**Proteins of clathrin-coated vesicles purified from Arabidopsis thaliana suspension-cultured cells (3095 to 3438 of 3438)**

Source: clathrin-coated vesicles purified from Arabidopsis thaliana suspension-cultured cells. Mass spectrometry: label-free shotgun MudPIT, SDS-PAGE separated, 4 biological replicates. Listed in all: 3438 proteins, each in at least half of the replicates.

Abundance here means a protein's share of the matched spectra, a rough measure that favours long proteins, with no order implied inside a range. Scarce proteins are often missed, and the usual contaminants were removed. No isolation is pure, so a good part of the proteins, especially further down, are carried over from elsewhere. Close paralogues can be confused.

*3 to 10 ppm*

| symbol | protein name | known location |
| --- | --- | --- |
| AAO2 | Indole-3-acetaldehyde oxidase | cytoplasm |
| AATP1 | ADP,ATP carrier protein 1, chloroplastic | plastid and chloroplast |
| ABCB6 | ABC transporter B family member 6 | membrane |
| ABCE1 | ABC transporter E family member 1 | membrane |
| ABCG7 | ABC transporter G family member 7 | membrane |
| ACL5 | Thermospermine synthase ACAULIS5 |  |
| AGD4 | ADP-ribosylation factor GTPase-activating protein AGD4 |  |
| AHB1 | Anaerobic nitrite reductase AHB1 | cytoplasm and nucleus |
| AHK1 | Histidine kinase 1 | cell membrane |
| AKR2B/AKR2A | Ankyrin repeat domain-containing protein 2B | cytoplasm and nucleus |
| ALA4 | Probable phospholipid-transporting ATPase 4 | membrane |
| ALDH10A8 | Aminoaldehyde dehydrogenase ALDH10A8, chloroplastic | cytoplasm and plastid |
| ALF4 | Aberrant root formation protein 4 | nucleus |
| AMC1 | Metacaspase-1 |  |
| ANN3 | Annexin D3 |  |
| APUM13 | Putative pumilio homolog 13 | cytoplasm |
| ARID5 | AT-rich interactive domain-containing protein 5 | nucleus |
| ARL8B | ADP-ribosylation factor-like protein 8b | late endosome membrane and lysosome |
| ASIL1 | Trihelix transcription factor ASIL1 | nucleus |
| ASK7 | Shaggy-related protein kinase eta | cytoplasm and cell cortex |
| ASP5 | Aspartate aminotransferase, chloroplastic | plastid and chloroplast |
| ASPG1 | Protein ASPARTIC PROTEASE IN GUARD CELL 1 | endoplasmic reticulum |
| At1g01630 | Sec14p-like phosphatidylinositol transfer family protein |  |
| At1g01730 | unknown protein |  |
| At1g01800 | NAD(P)-binding Rossmann-fold superfamily protein |  |
| At1g04780 | Ankyrin repeat family protein |  |
| At1g05350 | Ubiquitin-like modifier-activating enzyme 5 |  |
| At1g06020 | Probable fructokinase-3 |  |
| At1g06650 | 1-aminocyclopropane-1-carboxylate oxidase homolog 3 |  |
| AT1G07170.1 | PHF5-like protein |  |
| At1g08110 | Lactoylglutathione lyase |  |
| At1g10020 | Protein of unknown function (DUF1005) |  |
| At1g12760/At1g63170 | E3 ubiquitin-protein ligase At1g12760 | membrane |
| At1g12990 | beta-1,4-N-acetylglucosaminyltransferase family protein |  |
| AT1G15860 | Domain of unknown function (DUF298) |  |
| At1g22750 | Transmembrane protein |  |
| At1g48970 | NagB/RpiA/CoA transferase-like superfamily protein |  |
| At1g50380 | Prolyl oligopeptidase family protein |  |
| At1g53880 | Translation initiation factor eIF2B subunit alpha |  |
| At1g54290/At4g27130 | Protein translation factor SUI1 homolog 2 |  |
| At1g56190 | Phosphoglycerate kinase 2, chloroplastic | plastid and chloroplast |
| At1g56290 | CwfJ-like family protein |  |
| At1g58060 | DExH-box ATP-dependent RNA helicase DExH7, chloroplastic | plastid and chloroplast |
| At1g58400 | Putative disease resistance protein At1g58400 |  |
| At1g62640 | Beta-ketoacyl-[acyl-carrier-protein] synthase III, chloroplastic | plastid and chloroplast |
| At1g63850 | BTB/POZ domain-containing protein At1g63850 |  |
| At1g64600 | methyltransferases |  |
| At1g66940 | protein kinase-related |  |
| At1g67680 | SRP72 RNA-binding domain |  |
| At1g67690 | Probable thimet oligopeptidase | cytoplasm |
| At1g67720 | Probable LRR receptor-like serine/threonine-protein kinase At1g67720 | membrane |
| At1g68410 | Probable protein phosphatase 2C 15 |  |
| At1g69510 | cAMP-regulated phosphoprotein 19-related protein |  |
| AT1G75640.1 | Leucine-rich receptor-like protein kinase family protein |  |
| At1g77710 | Ubiquitin-fold modifier 1 |  |
| At1g80270 | Pentatricopeptide repeat-containing protein At1g80270, mitochondrial | mitochondrion |
| At1g80530 | Major facilitator superfamily protein |  |
| AT2G01710.1 | Chaperone DnaJ-domain superfamily protein |  |
| At2g03350 | Protein of unknown function, DUF538 |  |
| At2g18245 | alpha/beta-Hydrolases superfamily protein |  |
| At2g19490 | DNA repair protein recA homolog 3, mitochondrial | mitochondrion |
| At2g20560 | DNAJ heat shock family protein |  |
| At2g21440 | RNA-binding (RRM/RBD/RNP motifs) family protein |  |
| At2g21640 | Encodes a protein of unknown function that is a marker for oxidative stress response. |  |
| At2g23520 | Pyridoxal phosphate (PLP)-dependent transferases superfamily protein |  |
| At2g25737 | Sulfite exporter TauE/SafE family protein 3 | membrane |
| At2g34250 | AT2G34250 protein |  |
| At2g35040 | AICARFT/IMPCHase bienzyme family protein |  |
| At2g37400 | Tetratricopeptide repeat (TPR)-like superfamily protein |  |
| At2g40430 | Ribosome biogenesis protein NOP53 | nucleus and nucleolus |
| AT2G45260 | Plant protein of unknown function (DUF641) |  |
| At2g47630 | alpha/beta-Hydrolases superfamily protein |  |
| At3g01400 | ARM repeat superfamily protein |  |
| At3g02710 | ARM repeat superfamily protein |  |
| At3g07230 | wound-responsive protein-related |  |
| At3g09470 | UNC93-like protein 3 | membrane |
| At3g11420 | Protein of unknown function (DUF604) |  |
| At3g12010 | FUNCTIONS IN: molecular_function unknown |  |
| At3g12080 | GTP-binding family protein |  |
| At3g12170 | Chaperone DnaJ-domain superfamily protein |  |
| At3g13860 | Chaperonin CPN60-like 2, mitochondrial | mitochondrion |
| At3g15410 | Leucine-rich repeat (LRR) family protein |  |
| At3g20170 | ARM repeat superfamily protein |  |
| At3g21465 | unknown protein |  |
| AT3G22220 | hAT transposon superfamily |  |
| At3g22750 | Protein kinase superfamily protein |  |
| AT3G24180 | Beta-glucosidase, GBA2 type family protein |  |
| At3g24530 | AAA-type ATPase family protein / ankyrin repeat family protein |  |
| AT3G30841 | Cofactor-independent phosphoglycerate mutase |  |
| At3g50520 | Phosphoglycerate mutase-like protein 4 |  |
| At3g51010 | unknown protein |  |
| At3g52050 | Uncharacterized protein At3g52050 |  |
| AT3G52060 | Core-2/I-branching beta-1,6-N-acetylglucosaminyltransferase family protein |  |
| At3g60360 | Probable U3 small nucleolar RNA-associated protein 11 | nucleus and nucleolus |
| At4g01560 | Ribosomal RNA processing Brix domain protein |  |
| At4g02650 | Putative clathrin assembly protein At4g02650 | membrane and clathrin-coated pit |
| At4g10480 | Nascent polypeptide-associated complex subunit alpha-like protein 4 |  |
| At4g14290 | alpha/beta-Hydrolases superfamily protein |  |
| At4g16180 | unknown protein |  |
| At4g17260 | Lactate/malate dehydrogenase family protein |  |
| AT4G17420.1 | Tryptophan RNA-binding attenuator protein-like |  |
| AT4G22320 | unknown protein |  |
| AT4G22710.1 | cytochrome P450, family 706, subfamily A, polypeptide 2 |  |
| AT4G22740 | glycine-rich protein |  |
| At4g27270 | Probable NAD(P)H dehydrogenase (quinone) FQR1-like 1 | cell membrane |
| At4g31490 | Coatomer subunit beta-2 | cytoplasm and Golgi |
| At4g31890 | ARM repeat superfamily protein |  |
| At4g32290 | Core-2/I-branching beta-1,6-N-acetylglucosaminyltransferase family protein |  |
| At4g34412 | At4g34412 |  |
| At4g35110 | Arabidopsis phospholipase-like protein (PEARLI 4) family |  |
| At4g35240 | DNA-directed RNA polymerase subunit beta, putative (DUF630 and DUF632) |  |
| AT4G37100 | Pyridoxal phosphate (PLP)-dependent transferases superfamily protein |  |
| At4g38150 | Pentatricopeptide repeat-containing protein At4g38150 |  |
| At5g01210 | HXXXD-type acyl-transferase family protein |  |
| AT5G07360 | Amidase family protein |  |
| AT5G10630 | Translation elongation factor EF1A/initiation factor IF2gamma family protein |  |
| AT5G10710 | INVOLVED IN: chromosome segregation, cell division |  |
| At5g11010 | Polynucleotide 5'-hydroxyl-kinase NOL9 | nucleus and nucleolus |
| At5g11560 | catalytics |  |
| AT5G11850.1 | Protein kinase superfamily protein |  |
| At5g13030 | unknown protein |  |
| At5g13360 | Auxin-responsive GH3 family protein |  |
| At5g14430 | Probable methyltransferase PMT9 | Golgi |
| At5g17510 | unknown protein |  |
| At5g19070 | SNARE associated Golgi protein family |  |
| At5g19420 | Regulator of chromosome condensation (RCC1) family with FYVE zinc finger domain |  |
| At5g19485 | transferases |  |
| At5g20060 | Alpha/beta-Hydrolases superfamily protein |  |
| At5g23250 | Succinate--CoA ligase [ADP-forming] subunit alpha-2, mitochondrial | mitochondrion |
| At5g23510 | unknown protein |  |
| At5g25270 | Ubiquitin-like superfamily protein |  |
| At5g28040 | Probable transcription factor At5g28040 |  |
| At5g41270 | At5g41270 |  |
| At5g42370 | Calcineurin-like metallo-phosphoesterase superfamily protein |  |
| AT5G42770 | Maf-like protein |  |
| AT5G43400.1 | Uncharacterised conserved protein UCP015417, vWA |  |
| AT5G48650.1 | Nuclear transport factor 2 (NTF2) family protein with RNA binding (RRM-RBD-RNP motifs) domain |  |
| At5g49900 | Beta-glucosidase, GBA2 type family protein |  |
| AT5G51180 | alpha/beta-Hydrolases superfamily protein |  |
| AT5G51410.1 | LUC7 N_terminus domain-containing protein |  |
| At5g51830 | Probable fructokinase-7 |  |
| At5g53230 | Protein of unknown function (DUF295) |  |
| At5g53320 | Probable inactive receptor kinase At5g53320 | membrane |
| AT5G54870.1 | unknown protein |  |
| AT5G55210.1 | unknown protein |  |
| At5g58370 | P-loop containing nucleoside triphosphate hydrolases superfamily protein |  |
| AT5G62460.1 | RING/FYVE/PHD zinc finger superfamily protein |  |
| At5g64680 | Mediator-associated protein 2 | nucleus |
| ATJ16 | Chaperone protein dnaJ 16 | membrane |
| AUG4 | AUGMIN subunit 4 | cytoplasm and cytoskeleton |
| AUR1 | Serine/threonine-protein kinase Aurora-1 | nucleus and cytoplasm |
| AVT6A | Amino acid transporter AVT6A | membrane |
| AXS1 | UDP-D-apiose/UDP-D-xylose synthase 1 | cytoplasm |
| BCAT6 | Branched-chain-amino-acid aminotransferase 6 | cytoplasm |
| BPG2 | GTP-binding protein BRASSINAZOLE INSENSITIVE PALE GREEN 2, chloroplastic | plastid and chloroplast |
| BUB1 | Mitotic checkpoint serine/threonine-protein kinase BUB1 | nucleus and chromosome |
| CARB | Carbamoyl phosphate synthase arginine-specific large chain, chloroplastic | plastid and chloroplast |
| CAX1 | Vacuolar cation/proton exchanger 1 | vacuole |
| CBR1 | NADH--cytochrome b5 reductase 1 | mitochondrion |
| CBSDUF4 | Putative DUF21 domain-containing protein At1g03270 | membrane |
| CCR1 | Cinnamoyl-CoA reductase 1 |  |
| CCZ1A | Vacuolar fusion protein CCZ1 homolog A | endosome and prevacuolar compartment |
| CDKD-3 | Cyclin-dependent kinase D-3 | nucleus |
| CEL1 | Endoglucanase 8 | secreted |
| CHLH | Magnesium-chelatase subunit ChlH, chloroplastic | plastid and chloroplast |
| CHR11 | ISWI chromatin-remodeling complex ATPase CHR11 | nucleus |
| CHX18 | Cation/H(+) antiporter 18 | membrane |
| CIP1 | COP1-interactive protein 1 | cell membrane and cytoplasm |
| CIPK10 | CBL-interacting serine/threonine-protein kinase 10 |  |
| CIPK12 | CBL-interacting serine/threonine-protein kinase 12 |  |
| CKL7 | Casein kinase 1-like protein 7 | cytoplasm |
| CNGC5 | Probable cyclic nucleotide-gated ion channel 5 | cell membrane |
| CP2 | 2-oxoglutarate and iron-dependent oxygenase domain-containing protein CP2 | nucleus and nucleoplasm |
| CPK10 | Calcium-dependent protein kinase 10 | membrane |
| CSN1 | COP9 signalosome complex subunit 1 | cytoplasm and nucleus |
| CSN5A | COP9 signalosome complex subunit 5a | cytoplasm and nucleus |
| CSU1 | E3 ubiquitin-protein ligase CSU1 | nucleus |
| CTR1 | Serine/threonine-protein kinase CTR1 |  |
| CXE11 | Probable carboxylesterase 11 |  |
| CXE12 | Probable carboxylesterase 12 |  |
| CXE18 | Probable carboxylesterase 18 |  |
| CYP18-3 | Peptidyl-prolyl cis-trans isomerase CYP18-3 | cytoplasm |
| DBR1 | Lariat debranching enzyme | nucleus |
| DDB1B | DNA damage-binding protein 1b | nucleus |
| DMT1 | DNA (cytosine-5)-methyltransferase 1 | nucleus |
| DPE2 | 4-alpha-glucanotransferase DPE2 | cytoplasm and cytosol |
| DRT102 | DNA damage-repair/toleration protein DRT102 |  |
| DTX12 | Protein DETOXIFICATION 12 | membrane |
| DTX16 | Protein DETOXIFICATION 16 | membrane |
| DUT | Deoxyuridine 5'-triphosphate nucleotidohydrolase |  |
| EB1C | Microtubule-associated protein RP/EB family member 1C | nucleus and cytoplasm |
| ECT3 | YTH domain-containing protein ECT3 | cytoplasm |
| ELC | Protein ELC | early endosome and late endosome |
| EXL3 | Protein EXORDIUM-like 3 | secreted and extracellular space |
| FAS4 | ATP-dependent RNA helicase DEAH13 |  |
| FH7 | Formin-like protein 7 |  |
| FHA2 | FHA domain-containing protein FHA2 | nucleus |
| FIB1 | rRNA 2'-O-methyltransferase fibrillarin 1 | nucleus and nucleolus |
| FIM5 | Fimbrin-5 | cytoplasm and cytoskeleton |
| FIP1 | GEM-like protein 1 |  |
| FIP2 | FH protein interacting protein FIP2 |  |
| FLAP1 | FLUCTUATING-LIGHT-ACCLIMATION protein 1, chloroplastic | plastid and chloroplast |
| FPP4 | Filament-like plant protein 4 |  |
| FREE1 | Protein FREE1 | cytoplasm and prevacuolar compartment membrane |
| GCR1 | G-protein coupled receptor 1 | cell membrane |
| GLN1-1 | Glutamine synthetase cytosolic isozyme 1-1 | cytoplasm |
| GLR3.3 | Glutamate receptor 3.3 | cell membrane |
| GN | ARF guanine-nucleotide exchange factor GNOM | cytoplasm and cytosol |
| GTE5 | Transcription factor GTE5, chloroplastic | plastid and chloroplast |
| HDA18 | Histone deacetylase 18 | nucleus and cytoplasm |
| HIPP07 | Heavy metal-associated isoprenylated plant protein 7 |  |
| HIRA | Protein HIRA | nucleus and nucleolus |
| HSFA1D/HSFA1B | Heat stress transcription factor A-1d | cytoplasm and nucleus |
| HSP90-1 | Heat shock protein 90-1 | cytoplasm |
| HSP90-2 | Heat shock protein 90-2 | cytoplasm |
| IBR3 | Probable acyl-CoA dehydrogenase IBR3 | peroxisome |
| IMPA9 | Importin subunit alpha-9 | nucleus |
| IQD32 | Protein IQ-DOMAIN 32 | nucleus and cytoplasm |
| KDSA1 | 2-dehydro-3-deoxyphosphooctonate aldolase 1 | cytoplasm |
| KIN14S | Kinesin-like protein KIN-14S |  |
| KTI5 | Kunitz trypsin inhibitor 5 | endoplasmic reticulum |
| LAX2 | Auxin transporter-like protein 2 | cell membrane |
| LECRK42 | L-type lectin-domain containing receptor kinase IV.2 | cell membrane |
| LECRK81 | L-type lectin-domain containing receptor kinase VIII.1 | cell membrane |
| LIG4 | DNA ligase 4 | nucleus |
| LPR1 | Multicopper oxidase LPR1 | endoplasmic reticulum |
| LSM2 | Sm-like protein LSM2 | cytoplasm and nucleus |
| MBD1 | Methyl-CpG-binding domain-containing protein 1 | nucleus |
| MBP2C | Protein MICROTUBULE BINDING PROTEIN 2C | cytoplasm and cytoskeleton |
| MED16 | Mediator of RNA polymerase II transcription subunit 16 | nucleus |
| MES11 | Putative methylesterase 11, chloroplastic | plastid and chloroplast |
| MMT1 | Methionine S-methyltransferase | cytoplasm |
| MOS14 | Transportin MOS14 | nucleus |
| MPK7 | Mitogen-activated protein kinase 7 |  |
| MRS2-11 | Magnesium transporter MRS2-11, chloroplastic | plastid and chloroplast |
| MRS2-3 | Magnesium transporter MRS2-3 | membrane |
| MSD1 | Superoxide dismutase [Mn] 1, mitochondrial | mitochondrion |
| MSH2 | DNA mismatch repair protein MSH2 | nucleus |
| MSSP1 | Monosaccharide-sensing protein 1 | vacuole |
| MUB4 | Membrane-anchored ubiquitin-fold protein 4 | cell membrane |
| MYOB3 | Myosin-binding protein 3 | membrane |
| NAD7 | NADH dehydrogenase [ubiquinone] iron-sulfur protein 2 | mitochondrion |
| NAP1 | Protein NAP1 |  |
| NCER1 | Neutral ceramidase 1 | secreted and endoplasmic reticulum |
| NET4A | Protein NETWORKED 4A | vacuole |
| NHL10 | NDR1/HIN1-like protein 10 | cell membrane |
| NHX7 | Sodium/hydrogen exchanger 7 | cell membrane |
| NPC1 | Non-specific phospholipase C1 | secreted |
| NRP1 | Nodulin-related protein 1 |  |
| NRPB8A | DNA-directed RNA polymerases II and V subunit 8A | nucleus |
| NTR2 | Thioredoxin reductase 2 | cytoplasm and mitochondrion |
| NUP1 | Nuclear pore complex protein NUP1 | nucleus and nuclear pore complex |
| OCP3 | Protein OVEREXPRESSOR OF CATIONIC PEROXIDASE 3 | nucleus |
| OFUT39 | O-fucosyltransferase 39 | membrane |
| OMT1 | Flavone 3'-O-methyltransferase 1 | cytoplasm and nucleus |
| OOP | Organellar oligopeptidase A, chloroplastic/mitochondrial | mitochondrion and plastid |
| ORP3B/ORP3C | Oxysterol-binding protein-related protein 3B |  |
| OSCA4.1 | Hyperosmolality-gated Ca2+ permeable channel 4.1 | membrane |
| P2 | NADP-dependent alkenal double bond reductase P2 |  |
| P58IPK | DnaJ protein P58IPK homolog | endoplasmic reticulum |
| PAB1 | Proteasome subunit alpha type-2-A | cytoplasm and nucleus |
| PAE12 | Pectin acetylesterase 12 | secreted and cell wall |
| PAE6 | Pectin acetylesterase 6 | secreted and cell wall |
| PAGR | Protein PECTIC ARABINOGALACTAN SYNTHESIS-RELATED | Golgi |
| PAT20 | Probable protein S-acyltransferase 20 | cell membrane and cytoplasmic vesicle membrane |
| PBD1 | Proteasome subunit beta type-2-A | cytoplasm and nucleus |
| PBL7 | Probable serine/threonine-protein kinase PBL7 | cell membrane |
| PCO1 | Plant cysteine oxidase 1 | nucleus and cytoplasm |
| PDIL2-1 | Protein disulfide-isomerase like 2-1 | endoplasmic reticulum |
| PDIL5-2 | Protein disulfide-isomerase 5-2 | membrane |
| PDX11 | Pyridoxal 5'-phosphate synthase subunit PDX1.1 | cytoplasm |
| PER31 | Peroxidase 31 | secreted |
| PERK8 | Proline-rich receptor-like protein kinase PERK8 | cell membrane |
| PGIC | Glucose-6-phosphate isomerase, cytosolic | cytoplasm |
| PGM1 | 2,3-bisphosphoglycerate-independent phosphoglycerate mutase 1 | cytoplasm |
| PHB1 | Prohibitin-1, mitochondrial | mitochondrion |
| PHIP1 | Phragmoplastin interacting protein 1 | nucleus and cell membrane |
| PMR5 | Protein PMR5 | membrane |
| PMRT15 | Protein arginine N-methyltransferase 1.5 | cytoplasm |
| PPC1 | Phosphoenolpyruvate carboxylase 1 | cytoplasm |
| PRP40B | Pre-mRNA-processing protein 40B | nucleus |
| PRP8B | Pre-mRNA-processing-splicing factor 8B | nucleus |
| PRXIID/PRXIIC | Peroxiredoxin-2D | cytoplasm |
| PSAT1 | Phosphoserine aminotransferase 1, chloroplastic | plastid and chloroplast |
| PSBO1 | Oxygen-evolving enhancer protein 1-1, chloroplastic | plastid and chloroplast |
| PTEN2A | Phosphatidylinositol 3,4,5-trisphosphate 3-phosphatase and protein-tyrosine-phosphatase PTEN2A |  |
| PUB38 | U-box domain-containing protein 38 |  |
| PUB9 | U-box domain-containing protein 9 | nucleus and cell membrane |
| PUMP1 | Mitochondrial uncoupling protein 1 | mitochondrion |
| RABH1E | Ras-related protein RABH1e | Golgi |
| RAD52-2 | DNA repair RAD52-like protein 2, chloroplastic | plastid and chloroplast |
| RAF20 | RAF-like serine/threonine-protein kinase 20 | cytoplasm |
| rbcL | Ribulose bisphosphate carboxylase large chain | plastid and chloroplast |
| RBL20 | Rhomboid-like protein 20 | membrane |
| RER3 | Protein RETICULATA-RELATED 3, chloroplastic | plastid and chloroplast |
| RGTA1 | Geranylgeranyl transferase type-2 subunit alpha 1 |  |
| RH1 | DEAD-box ATP-dependent RNA helicase 1 |  |
| RH33 | Putative DEAD-box ATP-dependent RNA helicase 33 |  |
| RH39 | DEAD-box ATP-dependent RNA helicase 39 |  |
| RH58 | DEAD-box ATP-dependent RNA helicase 58, chloroplastic | plastid and chloroplast |
| RLP12 | Receptor-like protein 12 | cell membrane |
| RNS2 | Ribonuclease 2 |  |
| ROPGAP6 | Rho GTPase-activating protein 6 |  |
| rpl20 | Large ribosomal subunit protein bL20c | plastid and chloroplast |
| RPL36AA | Large ribosomal subunit protein eL42z/eL42y |  |
| RPS12C | Small ribosomal subunit protein eS12y |  |
| rps5 | Small ribosomal subunit protein uS5c | plastid and chloroplast |
| RS40 | Serine/arginine-rich splicing factor RS40 | nucleus |
| RTNLB11 | Reticulon-like protein B11 | endoplasmic reticulum |
| RZ1A | Glycine-rich RNA-binding protein RZ1A | nucleus and cytoplasm |
| S-ACP-DES5 | Stearoyl-[acyl-carrier-protein] 9-desaturase 5, chloroplastic | plastid and chloroplast |
| SAC4 | Phosphoinositide phosphatase SAC4 | vacuole |
| SAMC1 | S-adenosylmethionine carrier 1, chloroplastic/mitochondrial | mitochondrion and plastid |
| SD22 | G-type lectin S-receptor-like serine/threonine-protein kinase SD2-2 | cell membrane |
| SEC23B | Protein transport protein SEC23 B | cytoplasmic vesicle and copii-coated vesicle membrane |
| SEC24B | Protein transport protein SEC24 B | cytoplasmic vesicle and copii-coated vesicle membrane |
| SR34 | Serine/arginine-rich-splicing factor SR34 | nucleus and nucleoplasm |
| SRL1 | Pre-mRNA splicing factor SR-like 1 | nucleus |
| STL2P | SEC12-like protein 2 | endoplasmic reticulum and Golgi |
| STR2 | Thiosulfate/3-mercaptopyruvate sulfurtransferase 2 | cytoplasm |
| TAF1 | Transcription initiation factor TFIID subunit 1 | nucleus |
| TAF6B | Transcription initiation factor TFIID subunit 6b | nucleus |
| TBL23 | Protein trichome birefringence-like 23 | membrane |
| TBP2 | TATA-box-binding protein 2 | nucleus |
| TGD4 | Protein TRIGALACTOSYLDIACYLGLYCEROL 4, chloroplastic | plastid and chloroplast |
| TIM13 | Mitochondrial import inner membrane translocase subunit TIM13 | mitochondrion |
| TOPP8 | Serine/threonine-protein phosphatase PP1 isozyme 8 | nucleus and cytoplasm |
| TWN2 | Valine--tRNA ligase, mitochondrial 1 | mitochondrion and cytoplasm |
| TYRAAT1 | Arogenate dehydrogenase 1, chloroplastic | plastid and chloroplast |
| UBP14 | Ubiquitin carboxyl-terminal hydrolase 14 |  |
| UBP5 | Ubiquitin carboxyl-terminal hydrolase 5 |  |
| UGD4 | UDP-glucose 6-dehydrogenase 4 |  |
| UGT74B1 | UDP-glycosyltransferase 74B1 |  |
| UGT75D1 | UDP-glycosyltransferase 75D1 |  |
| UGT92A1 | UDP-glycosyltransferase 92A1 |  |
| VIP1 | Inositol hexakisphosphate and diphosphoinositol-pentakisphosphate kinase VIP1 | cytoplasm and cytosol |
| VPS18 | Vacuolar sorting protein 18 | endosome membrane and vacuole |
| VPS32.1/VPS32.2 | Vacuolar protein sorting-associated protein 32 homolog 1 | endosome |
| VPS36 | Vacuolar protein sorting-associated protein 36 | endosome |
| VPS53 | Vacuolar protein sorting-associated protein 53 A | cytoplasm and Golgi |
| VTI13 | Vesicle transport v-SNARE 13 | vacuole and prevacuolar compartment membrane |
| XTH8 | Probable xyloglucan endotransglucosylase/hydrolase protein 8 | secreted and cell wall |
| YSL8 | Probable metal-nicotianamine transporter YSL8 | membrane |
| ZFWD2 | Zinc finger CCCH domain-containing protein 63 |  |